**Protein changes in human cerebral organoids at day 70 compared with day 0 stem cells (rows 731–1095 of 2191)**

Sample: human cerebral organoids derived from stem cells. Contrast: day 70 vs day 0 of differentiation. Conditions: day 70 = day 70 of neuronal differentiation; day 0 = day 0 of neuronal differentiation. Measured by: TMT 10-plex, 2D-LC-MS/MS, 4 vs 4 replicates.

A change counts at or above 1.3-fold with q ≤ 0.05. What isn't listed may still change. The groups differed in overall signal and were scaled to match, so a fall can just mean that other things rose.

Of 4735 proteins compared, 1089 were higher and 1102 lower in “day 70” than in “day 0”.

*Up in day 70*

| gene name | fold change | consistent replicates | q |
| --- | --- | --- | --- |
| CRBN | 2-fold | 2/2 | 0.02 |
| CYRIA | 2-fold | 4/4 | 0.001 |
| PFKM | 2-fold | 4/4 | 0.0001 |
| TBCA | 2-fold | 4/4 | 0.0002 |
| HGS | 2-fold | 4/4 | 0.0003 |
| LZIC | 2-fold | 4/4 | 0.002 |
| GPHN | 2-fold | 4/4 | 0.0007 |
| SARS1 | 2-fold | 4/4 | 0.0001 |
| ARL8A | 2-fold | 4/4 | 0.0004 |
| MAPK1 | 2-fold | 4/4 | 0.002 |
| ADGRL1 | 1.9-fold | 2/2 | 0.02 |
| SRCIN1 | 1.9-fold | 3/3 | 0.01 |
| CTNNA2 | 1.9-fold | 4/4 | 0.0004 |
| RAD23A | 1.9-fold | 3/3 | 0.008 |
| SFXN3 | 1.9-fold | 4/4 | 0.0005 |
| SMAP2 | 1.9-fold | 3/3 | 0.01 |
| TBCB | 1.9-fold | 4/4 | 0.0003 |
| CASK | 1.9-fold | 4/4 | 0.0009 |
| KIAA0513 | 1.9-fold | 3/3 | 0.006 |
| EGLN1 | 1.9-fold | 3/3 | 0.03 |
| DCTN1 | 1.9-fold | 4/4 | 0.0007 |
| C5orf24 | 1.9-fold | 2/2 | 0.04 |
| YWHAB | 1.9-fold | 4/4 | 0.0007 |
| XPNPEP1 | 1.9-fold | 4/4 | 0.0002 |
| NCKAP1 | 1.9-fold | 4/4 | 0.0004 |
| FHL1 | 1.9-fold | 4/4 | 0.0002 |
| CADPS | 1.9-fold | 4/4 | 0.0002 |
| TENM4 | 1.9-fold | 3/3 | 0.004 |
| SPOCK1 | 1.9-fold | 3/3 | 0.007 |
| PON2 | 1.9-fold | 4/4 | 0.0002 |
| VBP1 | 1.9-fold | 4/4 | 0.0002 |
| MIF | 1.9-fold | 4/4 | 0.0008 |
| SRGAP2 | 1.9-fold | 4/4 | 0.01 |
| UBE2V2 | 1.9-fold | 2/2 | 0.02 |
| SLIT1 | 1.9-fold | 4/4 | 0.0003 |
| CFL1 | 1.9-fold | 4/4 | 0.0001 |
| GDI2 | 1.9-fold | 4/4 | 0.0002 |
| CERS1 | 1.9-fold | 4/4 | 0.003 |
| AGAP3 | 1.9-fold | 2/2 | 0.02 |
| GNG12 | 1.9-fold | 4/4 | 0.01 |
| DYNLRB1 | 1.9-fold | 4/4 | 0.002 |
| TTC38 | 1.9-fold | 4/4 | 0.002 |
| CNTNAP2 | 1.9-fold | 3/3 | 0.005 |
| ARPC1A | 1.9-fold | 2/2 | 0.008 |
| ABI2 | 1.9-fold | 4/4 | 0.0002 |
| TUBB | 1.9-fold | 4/4 | 0.0005 |
| TNC | 1.9-fold | 4/4 | 0.002 |
| PIP4K2B | 1.9-fold | 4/4 | 0.002 |
| RAB2B | 1.9-fold | 4/4 | 0.0005 |
| CAMK1D | 1.9-fold | 4/4 | 0.0007 |
| CADM2 | 1.9-fold | 3/3 | 0.005 |
| UBE2V1 | 1.9-fold | 4/4 | 0.0003 |
| SRC | 1.9-fold | 4/4 | 0.0004 |
| DBNL | 1.9-fold | 4/4 | 0.0005 |
| DBI | 1.9-fold | 4/4 | 0.0002 |
| WIPI2 | 1.9-fold | 4/4 | 0.002 |
| CYRIB | 1.9-fold | 4/4 | 0.0006 |
| RAB2A | 1.9-fold | 4/4 | 0.0004 |
| MAP1A | 1.9-fold | 4/4 | 0.002 |
| ENSA | 1.9-fold | 4/4 | 0.01 |
| DYNC1H1 | 1.9-fold | 4/4 | 0.0002 |
| PFDN1 | 1.9-fold | 4/4 | 0.002 |
| NR2F1 | 1.9-fold | 4/4 | 0.007 |
| IGLON5 | 1.9-fold | 3/3 | 0.02 |
| HSDL1 | 1.9-fold | 4/4 | 0.0003 |
| RBX1 | 1.9-fold | 2/2 | 0.05 |
| PPP1R9B | 1.9-fold | 4/4 | 0.001 |
| CXADR | 1.9-fold | 4/4 | 0.0003 |
| FSD1 | 1.9-fold | 4/4 | 0.0008 |
| WDR37 | 1.9-fold | 4/4 | 0.0006 |
| SLC25A20 | 1.9-fold | 4/4 | 0.0005 |
| LNPK | 1.9-fold | 4/4 | 0.001 |
| IFIT5 | 1.9-fold | 2/2 | 0.05 |
| NEDD4L | 1.9-fold | 4/4 | 0.001 |
| BCHE | 1.9-fold | 4/4 | 0.004 |
| RAPGEF2 | 1.8-fold | 3/3 | 0.02 |
| NCAN | 1.8-fold | 3/3 | 0.01 |
| TBC1D10B | 1.8-fold | 3/3 | 0.005 |
| UFM1 | 1.8-fold | 4/4 | 0.0006 |
| NUTF2 | 1.8-fold | 4/4 | 0.001 |
| CNTN2 | 1.8-fold | 4/4 | 0.0005 |
| ADK | 1.8-fold | 4/4 | 0.0004 |
| ARHGAP21 | 1.8-fold | 4/4 | 0.003 |
| GRAMD4 | 1.8-fold | 3/3 | 0.02 |
| FBXL20 | 1.8-fold | 4/4 | 0.003 |
| PRKACA | 1.8-fold | 4/4 | 0.002 |
| PGD | 1.8-fold | 4/4 | 0.0002 |
| ASAH1 | 1.8-fold | 4/4 | 0.0003 |
| KCTD1/KCTD21 | 1.8-fold | 4/4 | 0.004 |
| HINT3 | 1.8-fold | 4/4 | 0.006 |
| TMX4 | 1.8-fold | 4/4 | 0.0006 |
| ADD2 | 1.8-fold | 4/4 | 0.0007 |
| PPP2R5E | 1.8-fold | 4/4 | 0.0002 |
| KIF5B | 1.8-fold | 4/4 | 0.0002 |
| EFNB1 | 1.8-fold | 4/4 | 0.008 |
| FRMD4A | 1.8-fold | 2/2 | 0.01 |
| SCARB2 | 1.8-fold | 4/4 | 0.0001 |
| RAP1A | 1.8-fold | 4/4 | 0.002 |
| GDPD1 | 1.8-fold | 4/4 | 0.004 |
| RO60 | 1.8-fold | 4/4 | 0.0002 |
| NRXN3 | 1.8-fold | 3/3 | 0.05 |
| GBE1 | 1.8-fold | 4/4 | 0.006 |
| COPS5 | 1.8-fold | 4/4 | 0.0002 |
| TTC17 | 1.8-fold | 4/4 | 0.04 |
| PRTFDC1 | 1.8-fold | 2/2 | 0.03 |
| ADPRS | 1.8-fold | 4/4 | 0.005 |
| PALM | 1.8-fold | 4/4 | 0.0006 |
| ESD | 1.8-fold | 4/4 | 0.0003 |
| SLC22A17 | 1.8-fold | 2/2 | 0.02 |
| PTGR3 | 1.8-fold | 4/4 | 0.005 |
| NADK2 | 1.8-fold | 4/4 | 0.004 |
| CRACD | 1.8-fold | 4/4 | 0.004 |
| DCUN1D1 | 1.8-fold | 3/3 | 0.02 |
| CD200 | 1.8-fold | 4/4 | 0.003 |
| ACTR2 | 1.8-fold | 4/4 | 0.002 |
| BTF3L4 | 1.8-fold | 3/3 | 0.03 |
| PPME1 | 1.8-fold | 4/4 | 0.0006 |
| FIBP | 1.8-fold | 4/4 | 0.0008 |
| DCTN3 | 1.8-fold | 4/4 | 0.002 |
| PGM3 | 1.8-fold | 4/4 | 0.002 |
| RER1 | 1.8-fold | 4/4 | 0.0003 |
| MTMR1 | 1.8-fold | 4/4 | 0.003 |
| ACTR10 | 1.8-fold | 4/4 | 0.0007 |
| PITPNC1 | 1.8-fold | 4/4 | 0.01 |
| CACNA2D2 | 1.8-fold | 4/4 | 0.001 |
| RTN3 | 1.8-fold | 4/4 | 0.002 |
| CDH2 | 1.8-fold | 4/4 | 0.002 |
| DYNC1LI1 | 1.8-fold | 4/4 | 0.0007 |
| PAIP1 | 1.8-fold | 4/4 | 0.002 |
| VPS50 | 1.8-fold | 3/3 | 0.01 |
| CYFIP2 | 1.8-fold | 4/4 | 0.0003 |
| HMOX2 | 1.8-fold | 4/4 | 0.01 |
| EPHX2 | 1.8-fold | 4/4 | 0.002 |
| CAPN2 | 1.8-fold | 4/4 | 0.002 |
| GNAZ | 1.8-fold | 4/4 | 0.002 |
| KLC2 | 1.8-fold | 4/4 | 0.0005 |
| GAD1/GAD2 | 1.8-fold | 2/2 | 0.03 |
| TRIO | 1.8-fold | 4/4 | 0.001 |
| A0A1W2PNV4 | 1.8-fold | 4/4 | 0.004 |
| TMOD2 | 1.8-fold | 4/4 | 0.002 |
| AMPD2 | 1.8-fold | 4/4 | 0.0009 |
| HDAC6 | 1.8-fold | 3/3 | 0.007 |
| CLIP2 | 1.8-fold | 4/4 | 0.003 |
| ATP2B4 | 1.8-fold | 4/4 | 0.0009 |
| GPSM2 | 1.8-fold | 3/3 | 0.02 |
| PYGB | 1.8-fold | 4/4 | 0.0008 |
| PCDHGB6 | 1.8-fold | 2/2 | 0.02 |
| RAB4B | 1.8-fold | 2/2 | 0.05 |
| CD59 | 1.8-fold | 4/4 | 0.0004 |
| VPS35 | 1.8-fold | 4/4 | 0.0002 |
| ABI1 | 1.8-fold | 4/4 | 0.003 |
| GABARAPL2 | 1.8-fold | 4/4 | 0.002 |
| CLN5 | 1.8-fold | 4/4 | 0.005 |
| LANCL1 | 1.8-fold | 4/4 | 0.002 |
| PFDN6 | 1.8-fold | 4/4 | 0.0004 |
| PPP5C | 1.8-fold | 4/4 | 0.007 |
| CEP170 | 1.8-fold | 4/4 | 0.0007 |
| RABGEF1 | 1.8-fold | 4/4 | 0.003 |
| RAD23B | 1.8-fold | 4/4 | 0.001 |
| GSN | 1.8-fold | 4/4 | 0.0003 |
| KIF3B/KIF3C | 1.8-fold | 3/3 | 0.002 |
| WNT8B | 1.8-fold | 4/4 | 0.002 |
| ANO8 | 1.8-fold | 3/3 | 0.01 |
| PACS1 | 1.8-fold | 4/4 | 0.0004 |
| PSMB3 | 1.8-fold | 4/4 | 0.0006 |
| RILPL1 | 1.8-fold | 2/2 | 0.02 |
| MEST | 1.8-fold | 4/4 | 0.0003 |
| YWHAH | 1.8-fold | 4/4 | 0.0009 |
| SNCA | 1.7-fold | 4/4 | 0.004 |
| ANK2 | 1.7-fold | 4/4 | 0.0009 |
| SGTA | 1.7-fold | 4/4 | 0.0003 |
| RAC1/RAC2 | 1.7-fold | 4/4 | 0.001 |
| SMOC1 | 1.7-fold | 4/4 | 0.002 |
| BCAN | 1.7-fold | 4/4 | 0.002 |
| GGCT | 1.7-fold | 2/2 | 0.01 |
| PPP1R12C | 1.7-fold | 2/2 | 0.04 |
| NEO1 | 1.7-fold | 4/4 | 0.02 |
| PLXNC1 | 1.7-fold | 4/4 | 0.008 |
| SEC24C | 1.7-fold | 4/4 | 0.0004 |
| RAP1GDS1 | 1.7-fold | 4/4 | 0.004 |
| ARHGAP35 | 1.7-fold | 4/4 | 0.0004 |
| HS6ST1 | 1.7-fold | 2/2 | 0.03 |
| PLXNA4 | 1.7-fold | 3/3 | 0.02 |

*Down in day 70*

| gene name | fold change | consistent replicates | q |
| --- | --- | --- | --- |
| RPL3 | 1.9-fold | 4/4 | 0.0002 |
| GTF2E1 | 1.9-fold | 3/3 | 0.002 |
| FLVCR1 | 1.9-fold | 3/3 | 0.006 |
| ARMCX2 | 1.9-fold | 4/4 | 0.002 |
| MRPS31 | 1.9-fold | 4/4 | 0.0005 |
| UBE2C | 1.9-fold | 4/4 | 0.001 |
| HK2 | 1.9-fold | 4/4 | 0.003 |
| ATAD3B | 1.9-fold | 4/4 | 0.001 |
| ALDH18A1 | 1.9-fold | 4/4 | 0.0001 |
| MRPL18 | 1.9-fold | 3/3 | 0.004 |
| BCAT2 | 1.9-fold | 4/4 | 0.002 |
| HSP90B1 | 1.9-fold | 4/4 | 0.0003 |
| MYH14 | 1.9-fold | 4/4 | 0.0007 |
| RPL36A/RPL36AL | 1.9-fold | 3/3 | 0.0009 |
| PWP1 | 1.9-fold | 4/4 | 0.002 |
| ZNF121 | 1.9-fold | 2/2 | 0.03 |
| RBM28 | 1.9-fold | 4/4 | 0.0004 |
| MRPS6 | 1.9-fold | 3/3 | 0.03 |
| ATP11C | 1.9-fold | 4/4 | 0.001 |
| MRPS7 | 1.9-fold | 4/4 | 0.0002 |
| EXOSC9 | 1.9-fold | 3/3 | 0.006 |
| ITGA6 | 1.9-fold | 4/4 | 0.0009 |
| HACL1 | 1.9-fold | 3/3 | 0.002 |
| MRPL15 | 1.9-fold | 4/4 | 0.0002 |
| TDP1 | 1.9-fold | 2/2 | 0.008 |
| SMC4 | 1.9-fold | 4/4 | 0.0003 |
| NDUFS6 | 1.9-fold | 4/4 | 0.0008 |
| PPIB | 1.9-fold | 4/4 | 9e-05 |
| FZD2/FZD7 | 1.9-fold | 2/2 | 0.01 |
| DDX5 | 1.9-fold | 4/4 | 0.0001 |
| ADNP2 | 1.9-fold | 2/2 | 0.03 |
| UQCRB | 1.9-fold | 4/4 | 0.0002 |
| RPL4 | 1.9-fold | 4/4 | 0.0002 |
| PTRH2 | 1.9-fold | 4/4 | 0.0004 |
| CRTAP | 1.9-fold | 4/4 | 0.0003 |
| ZNF444 | 1.9-fold | 2/2 | 0.02 |
| SSBP1 | 1.9-fold | 4/4 | 0.0004 |
| TUBA1C | 1.9-fold | 4/4 | 0.0004 |
| COA7 | 1.9-fold | 4/4 | 0.002 |
| RACGAP1 | 1.9-fold | 3/3 | 0.007 |
| NCAPG | 1.9-fold | 4/4 | 0.001 |
| CCDC47 | 1.9-fold | 4/4 | 0.0003 |
| MRPL38 | 1.9-fold | 4/4 | 0.0004 |
| RBM19 | 1.9-fold | 4/4 | 0.001 |
| BCAM | 1.9-fold | 3/3 | 0.02 |
| NDUFAB1 | 1.9-fold | 4/4 | 0.0004 |
| TMTC3 | 1.9-fold | 4/4 | 0.009 |
| MRPL9 | 1.9-fold | 4/4 | 0.002 |
| RPL35A | 1.9-fold | 4/4 | 0.0005 |
| P3H1 | 1.9-fold | 4/4 | 0.0004 |
| KIAA0319L | 1.9-fold | 2/2 | 0.01 |
| SUPT4H1 | 1.9-fold | 2/2 | 0.01 |
| SDF4 | 1.9-fold | 4/4 | 0.001 |
| RPS18 | 1.9-fold | 4/4 | 0.0001 |
| BTF3 | 1.9-fold | 4/4 | 0.02 |
| PYCR1 | 1.9-fold | 4/4 | 0.01 |
| MRPL4 | 1.9-fold | 4/4 | 0.0009 |
| MYH9 | 1.9-fold | 4/4 | 0.002 |
| NLE1 | 1.9-fold | 3/3 | 0.006 |
| PHB1 | 1.9-fold | 4/4 | 0.0003 |
| EIF2AK4 | 1.9-fold | 2/2 | 0.02 |
| RPL38 | 1.9-fold | 4/4 | 0.0001 |
| EXOSC1 | 1.9-fold | 4/4 | 0.001 |
| MRPS11 | 1.9-fold | 4/4 | 0.0004 |
| MGME1 | 1.9-fold | 3/3 | 0.02 |
| DBT | 1.9-fold | 4/4 | 0.0002 |
| SLC25A13 | 1.9-fold | 4/4 | 0.0001 |
| C1QBP | 1.8-fold | 4/4 | 0.0001 |
| CDC23 | 1.8-fold | 4/4 | 0.001 |
| REXO4 | 1.8-fold | 4/4 | 0.001 |
| RPL7 | 1.8-fold | 4/4 | 0.0002 |
| NUP98 | 1.8-fold | 4/4 | 0.0002 |
| LSG1 | 1.8-fold | 4/4 | 0.0006 |
| ZNF462 | 1.8-fold | 4/4 | 0.003 |
| SLC6A9 | 1.8-fold | 2/2 | 0.04 |
| MSH2 | 1.8-fold | 4/4 | 0.0002 |
| UBAP2 | 1.8-fold | 2/2 | 0.04 |
| IGF2R | 1.8-fold | 4/4 | 0.0009 |
| RPL6 | 1.8-fold | 4/4 | 0.0002 |
| MRPS27 | 1.8-fold | 4/4 | 0.0004 |
| RPL5 | 1.8-fold | 4/4 | 0.0004 |
| KRR1 | 1.8-fold | 4/4 | 0.001 |
| EXOSC10 | 1.8-fold | 4/4 | 0.0007 |
| MTHFD1 | 1.8-fold | 4/4 | 0.0004 |
| MYCBP | 1.8-fold | 4/4 | 0.001 |
| RPS12 | 1.8-fold | 4/4 | 0.0004 |
| NUP35 | 1.8-fold | 4/4 | 0.004 |
| RPS6KA1 | 1.8-fold | 3/3 | 0.02 |
| RPL15 | 1.8-fold | 4/4 | 0.0004 |
| TIMM13 | 1.8-fold | 4/4 | 0.001 |
| RPS8 | 1.8-fold | 4/4 | 0.0005 |
| MRPL17 | 1.8-fold | 4/4 | 0.01 |
| SMARCD2 | 1.8-fold | 3/3 | 0.02 |
| NCAPD2 | 1.8-fold | 4/4 | 0.001 |
| MRPL20 | 1.8-fold | 4/4 | 0.03 |
| COMTD1 | 1.8-fold | 2/2 | 0.03 |
| SRPK1 | 1.8-fold | 3/3 | 0.005 |
| NUP93 | 1.8-fold | 4/4 | 0.0003 |
| DAZAP1 | 1.8-fold | 4/4 | 0.0004 |
| RPS24 | 1.8-fold | 4/4 | 0.0002 |
| POLR2L | 1.8-fold | 4/4 | 0.0003 |
| TIMM44 | 1.8-fold | 4/4 | 0.0002 |
| SPTLC1 | 1.8-fold | 4/4 | 0.0008 |
| ACACA | 1.8-fold | 4/4 | 0.0004 |
| HM13 | 1.8-fold | 4/4 | 0.0002 |
| ATPAF1 | 1.8-fold | 4/4 | 0.001 |
| UBP1 | 1.8-fold | 3/3 | 0.003 |
| MTF2 | 1.8-fold | 2/2 | 0.03 |
| RFC3 | 1.8-fold | 4/4 | 0.01 |
| GADD45GIP1 | 1.8-fold | 4/4 | 0.001 |
| RPL18A | 1.8-fold | 4/4 | 0.0004 |
| NOMO2/NOMO3/NOMO1 | 1.8-fold | 4/4 | 0.0003 |
| NDUFAF7 | 1.8-fold | 4/4 | 0.001 |
| MRPL23 | 1.8-fold | 4/4 | 0.007 |
| SMARCAD1 | 1.8-fold | 3/3 | 0.008 |
| AKAP1 | 1.8-fold | 4/4 | 0.003 |
| EPPK1 | 1.8-fold | 4/4 | 0.03 |
| MYO1C | 1.8-fold | 3/3 | 0.005 |
| SSR1 | 1.8-fold | 4/4 | 0.0004 |
| HNRNPM | 1.8-fold | 4/4 | 0.0002 |
| RPL17 | 1.8-fold | 4/4 | 0.0007 |
| TOMM34 | 1.8-fold | 4/4 | 0.002 |
| RPS15 | 1.8-fold | 4/4 | 0.001 |
| POLRMT | 1.8-fold | 3/3 | 0.006 |
| POLD3 | 1.8-fold | 3/3 | 0.02 |
| THY1 | 1.8-fold | 4/4 | 0.0008 |
| PEX1 | 1.8-fold | 4/4 | 0.002 |
| ECT2 | 1.8-fold | 3/3 | 0.01 |
| UBR5 | 1.8-fold | 4/4 | 0.0004 |
| POLR2J/POLR2J3/POLR2J2 | 1.8-fold | 4/4 | 0.01 |
| GCDH | 1.8-fold | 4/4 | 0.002 |
| PTBP1 | 1.8-fold | 4/4 | 0.001 |
| GXYLT1 | 1.8-fold | 3/3 | 0.006 |
| FADS1 | 1.8-fold | 4/4 | 0.0008 |
| PPHLN1 | 1.8-fold | 3/3 | 0.003 |
| GOT2 | 1.8-fold | 4/4 | 0.0002 |
| PNN | 1.8-fold | 4/4 | 0.001 |
| RPL32 | 1.8-fold | 4/4 | 0.0004 |
| ELAC2 | 1.8-fold | 3/3 | 0.01 |
| RRP9 | 1.8-fold | 4/4 | 0.0008 |
| DNMT1 | 1.8-fold | 4/4 | 0.0004 |
| FBL | 1.8-fold | 4/4 | 0.0005 |
| RPS14 | 1.8-fold | 4/4 | 0.0009 |
| CWC27 | 1.8-fold | 4/4 | 0.01 |
| PLCH1 | 1.8-fold | 4/4 | 0.001 |
| RNGTT | 1.8-fold | 3/3 | 0.007 |
| CBX3 | 1.8-fold | 4/4 | 0.0009 |
| PPT1 | 1.8-fold | 4/4 | 0.0008 |
| NUP62 | 1.8-fold | 4/4 | 0.0003 |
| CYCS | 1.8-fold | 4/4 | 0.0003 |
| NUP107 | 1.8-fold | 4/4 | 0.0007 |
| ADAM17 | 1.8-fold | 3/3 | 0.008 |
| RPS3A | 1.8-fold | 4/4 | 0.0005 |
| PALS2 | 1.8-fold | 4/4 | 0.001 |
| MRPL32 | 1.8-fold | 3/3 | 0.01 |
| HNRNPC/HNRNPCL2 | 1.8-fold | 4/4 | 0.0004 |
| ACTN1 | 1.8-fold | 4/4 | 0.001 |
| MRPL1 | 1.8-fold | 4/4 | 0.0006 |
| DAP3 | 1.7-fold | 4/4 | 0.0004 |
| ZNF622 | 1.7-fold | 3/3 | 0.01 |
| MLH1 | 1.7-fold | 3/3 | 0.008 |
| MRPL58 | 1.7-fold | 4/4 | 0.002 |
| RPL19 | 1.7-fold | 4/4 | 0.0004 |
| RPL26/RPL26L1 | 1.7-fold | 4/4 | 0.002 |
| PDIA3 | 1.7-fold | 4/4 | 0.0002 |
| ZMYND8 | 1.7-fold | 4/4 | 0.0004 |
| SACM1L | 1.7-fold | 4/4 | 0.0006 |
| FAM136A | 1.7-fold | 4/4 | 0.009 |
| PDIA6 | 1.7-fold | 4/4 | 0.0002 |
| RFC4 | 1.7-fold | 4/4 | 0.0005 |
| ALG1 | 1.7-fold | 4/4 | 0.0006 |
| GATC | 1.7-fold | 4/4 | 0.002 |
| ERCC2 | 1.7-fold | 3/3 | 0.005 |
| ZMPSTE24 | 1.7-fold | 4/4 | 0.0008 |
| BMS1 | 1.7-fold | 4/4 | 0.01 |
| OGFOD1 | 1.7-fold | 4/4 | 0.004 |
| SUV39H2 | 1.7-fold | 4/4 | 0.0007 |
| RPL13A | 1.7-fold | 4/4 | 0.0002 |
| MIX23 | 1.7-fold | 4/4 | 0.01 |
| DDX3X | 1.7-fold | 4/4 | 0.0007 |
| RRBP1 | 1.7-fold | 4/4 | 0.0004 |
| RPS28 | 1.7-fold | 4/4 | 0.001 |